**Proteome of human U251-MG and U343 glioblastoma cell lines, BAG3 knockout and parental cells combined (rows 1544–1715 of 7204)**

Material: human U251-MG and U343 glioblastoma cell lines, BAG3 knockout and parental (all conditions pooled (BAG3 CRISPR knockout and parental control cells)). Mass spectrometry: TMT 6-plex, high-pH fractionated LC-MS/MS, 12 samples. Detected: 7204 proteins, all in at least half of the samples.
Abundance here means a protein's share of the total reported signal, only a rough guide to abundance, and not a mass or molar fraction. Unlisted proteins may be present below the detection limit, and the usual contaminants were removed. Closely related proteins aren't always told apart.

symbol	description	abundance (ppm)
SARM1	NAD(+) hydrolase SARM1	170
SAMHD1	Deoxynucleoside triphosphate triphosphohydrolase SAMHD1	170
ARGLU1	Arginine and glutamate-rich protein 1	170
SEC24D	Protein transport protein Sec24D	170
SNRPN/SNRPB	Small nuclear ribonucleoprotein-associated protein N	170
EXOSC9	Exosome complex component RRP45	170
ZZEF1	Zinc finger ZZ-type and EF-hand domain-containing protein 1	170
HDAC6	Protein deacetylase HDAC6	170
RSF1	Remodeling and spacing factor 1	170
PRMT3	Protein arginine N-methyltransferase 3	170
SLFN11	Schlafen family member 11	170
PHPT1	14 kDa phosphohistidine phosphatase	170
ARPC4	Actin-related protein 2/3 complex subunit 4	170
HMGCS1	Hydroxymethylglutaryl-CoA synthase, cytoplasmic	170
S100A13	Protein S100-A13	170
CIP2A	Protein CIP2A	170
PREPL	Prolyl endopeptidase-like	170
MTCL1	Microtubule cross-linking factor 1	170
NDUFA10	NADH dehydrogenase [ubiquinone] 1 alpha subcomplex subunit 10, mitochondrial	170
BRD3	Bromodomain-containing protein 3	170
PRRC2A	Protein PRRC2A	170
POLD3	DNA polymerase delta subunit 3	170
SART1	U4/U6.U5 tri-snRNP-associated protein 1	170
PI4KA	Phosphatidylinositol 4-kinase alpha	170
DBNL	Drebrin-like protein	170
WASHC5	WASH complex subunit 5	170
RBM34	RNA-binding protein 34	170
SPTLC1	Serine palmitoyltransferase 1	170
LMO7	LIM domain only protein 7	170
JPT2	Jupiter microtubule associated homolog 2	170
NUSAP1	Nucleolar and spindle-associated protein 1	170
BTAF1	TATA-binding protein-associated factor 172	170
LARP4	La-related protein 4	170
LTN1	E3 ubiquitin-protein ligase listerin	170
NXF1	Nuclear RNA export factor 1	170
TFB2M	Dimethyladenosine transferase 2, mitochondrial	170
ITPR3	Inositol 1,4,5-trisphosphate-gated calcium channel ITPR3	170
MCMBP	Mini-chromosome maintenance complex-binding protein	170
AARS2	Alanine--tRNA ligase, mitochondrial	170
NME1	Nucleoside diphosphate kinase A	170
COG4	Conserved oligomeric Golgi complex subunit 4	170
AKR7A2	Aflatoxin B1 aldehyde reductase member 2	170
HAT1	Histone acetyltransferase type B catalytic subunit	170
MRPL15	Large ribosomal subunit protein uL15m	170
RAD21	Double-strand-break repair protein rad21 homolog	170
TMOD3	Tropomodulin-3	170
ANAPC7	Anaphase-promoting complex subunit 7	170
RPL22	Large ribosomal subunit protein eL22	170
PPWD1	Peptidylprolyl isomerase domain and WD repeat-containing protein 1	170
WDR82	WD repeat-containing protein 82	170
EXOC8	Exocyst complex component 8	170
FLOT2	Flotillin-2	170
ABCC3	ATP-binding cassette sub-family C member 3	170
RPS14	Small ribosomal subunit protein uS11	170
ERO1A	ERO1-like protein alpha	170
ZMYM4	Zinc finger MYM-type protein 4	170
POGLUT3	Protein O-glucosyltransferase 3	170
NIPSNAP2	Protein NipSnap homolog 2	170
CYB5R1	NADH-cytochrome b5 reductase 1	170
MYDGF	Myeloid-derived growth factor	170
SCYL1	N-terminal kinase-like protein	170
BYSL	Bystin	170
NAA50	N-alpha-acetyltransferase 50	170
ZC3H7B	Zinc finger CCCH domain-containing protein 7B	170
SUZ12	Polycomb protein SUZ12	170
EML4	Echinoderm microtubule-associated protein-like 4	170
AACS	Acetoacetyl-CoA synthetase	170
CC2D1A	Coiled-coil and C2 domain-containing protein 1A	170
OSBP	Oxysterol-binding protein 1	170
CLCC1	Chloride channel CLIC-like protein 1	170
ERCC6L	DNA excision repair protein ERCC-6-like	170
PRRC2B	Protein PRRC2B	170
MCTS1	Malignant T-cell-amplified sequence 1	170
SCFD1	Sec1 family domain-containing protein 1	170
RBM10	RNA-binding protein 10	170
PRKAR2A	cAMP-dependent protein kinase type II-alpha regulatory subunit	170
IMPA1	Inositol monophosphatase 1	170
MRPL3	Large ribosomal subunit protein uL3m	170
SPATS2L	SPATS2-like protein	170
GOLM1	Golgi membrane protein 1	170
VRK1	Serine/threonine-protein kinase VRK1	160
STAMBP	STAM-binding protein	160
NAGK	N-acetyl-D-glucosamine kinase	160
DUT	Deoxyuridine 5'-triphosphate nucleotidohydrolase, mitochondrial	160
LARP4B	La-related protein 4B	160
CRKL	Crk-like protein	160
CHMP2A	Charged multivesicular body protein 2a	160
VAPB	Vesicle-associated membrane protein-associated protein B/C	160
ALYREF	THO complex subunit 4	160
PHF6	PHD finger protein 6	160
UBE4A	Ubiquitin conjugation factor E4 A	160
NOP14	Nucleolar protein 14	160
CAB39	Calcium-binding protein 39	160
LSM2	U6 snRNA-associated Sm-like protein LSm2	160
CLPTM1L	Lipid scramblase CLPTM1L	160
PODXL	Podocalyxin	160
GPKOW	G-patch domain and KOW motifs-containing protein	160
MYO1D	Unconventional myosin-Id	160
ADK	Adenosine kinase	160
PLPBP	Pyridoxal phosphate homeostasis protein	160
NUP37	Nucleoporin Nup37	160
MTPN	Myotrophin	160
MAT2B	Methionine adenosyltransferase 2 subunit beta	160
CNBP	CCHC-type zinc finger nucleic acid binding protein	160
EXOC3	Exocyst complex component 3	160
MAP2K2	Dual specificity mitogen-activated protein kinase kinase 2	160
ARID1A	AT-rich interactive domain-containing protein 1A	160
SIN3A	Paired amphipathic helix protein Sin3a	160
NFIX	Nuclear factor 1 X-type	160
LSM4	U6 snRNA-associated Sm-like protein LSm4	160
ECI1	Enoyl-CoA delta isomerase 1, mitochondrial	160
STAU2	Double-stranded RNA-binding protein Staufen homolog 2	160
ACTL6A	Actin-like protein 6A	160
GNL2	Nucleolar GTP-binding protein 2	160
PAF1	RNA polymerase II-associated factor 1 homolog	160
CPOX	Oxygen-dependent coproporphyrinogen-III oxidase, mitochondrial	160
RBBP4	Histone-binding protein RBBP4	160
MAN2B1	Lysosomal alpha-mannosidase	160
MPDZ	Multiple PDZ domain protein	160
SORD	Sorbitol dehydrogenase	160
HMGCL	Hydroxymethylglutaryl-CoA lyase, mitochondrial	160
THOC1	THO complex subunit 1	160
RETSAT	All-trans-retinol 13,14-reductase	160
DYNC1I2	Cytoplasmic dynein 1 intermediate chain 2	160
UBFD1	Ubiquitin domain-containing protein UBFD1	160
OXSR1	Serine/threonine-protein kinase OSR1	160
PDCL3	Phosducin-like protein 3	160
CDV3	Protein CDV3 homolog	160
ATP6V1H	V-type proton ATPase subunit H	160
EXOC2	Exocyst complex component 2	160
AQR	RNA helicase aquarius	160
CLINT1	Clathrin interactor 1	160
HM13	Signal peptide peptidase	160
PCNP	PEST proteolytic signal-containing nuclear protein	160
CCDC6	Coiled-coil domain-containing protein 6	160
PBDC1	Protein PBDC1	160
NUDT21	Cleavage and polyadenylation specificity factor subunit 5	160
TK1	Thymidine kinase, cytosolic	160
OCRL	Inositol polyphosphate 5-phosphatase OCRL	160
KIFBP	KIF-binding protein	160
CYRIB	CYFIP-related Rac1 interactor B	160
IKBKG	NF-kappa-B essential modulator	160
PKN2	Serine/threonine-protein kinase N2	160
YTHDC2	3'-5' RNA helicase YTHDC2	160
PPP1R7	Protein phosphatase 1 regulatory subunit 7	160
PPIL1	Peptidyl-prolyl cis-trans isomerase-like 1	160
ACY1	Aminoacylase-1	160
PSME3	Proteasome activator complex subunit 3	160
VPS13A	Intermembrane lipid transfer protein VPS13A	160
TRIM33	E3 ubiquitin-protein ligase TRIM33	160
SLC25A24	Mitochondrial adenyl nucleotide antiporter SLC25A24	160
NFIB	Nuclear factor 1 B-type	160
TMEM43	Transmembrane protein 43	160
ZNF207	BUB3-interacting and GLEBS motif-containing protein ZNF207	160
USP39	Ubiquitin carboxyl-terminal hydrolase 39	160
DBT	Lipoamide acyltransferase component of branched-chain alpha-keto acid dehydrogenase complex, mitochondrial	160
TRIM47	E3 ubiquitin-protein ligase TRIM47	160
DARS2	Aspartate--tRNA ligase, mitochondrial	160
PDXK	Pyridoxal kinase	160
CAMSAP2	Calmodulin-regulated spectrin-associated protein 2	160
CDKN2AIP	CDKN2A-interacting protein	160
FAM50A	Protein FAM50A	160
GPATCH4	G patch domain-containing protein 4	160
ABCF3	ATP-binding cassette sub-family F member 3	160
WDR36	WD repeat-containing protein 36	160
PSMD9	26S proteasome non-ATPase regulatory subunit 9	160
NUB1	NEDD8 ultimate buster 1	160
VAV2	Guanine nucleotide exchange factor VAV2	160
USP11	Ubiquitin carboxyl-terminal hydrolase 11	160
MSH3	DNA mismatch repair protein Msh3	160
RAB5C	Ras-related protein Rab-5C	160
DHX38	Pre-mRNA-splicing factor ATP-dependent RNA helicase PRP16	160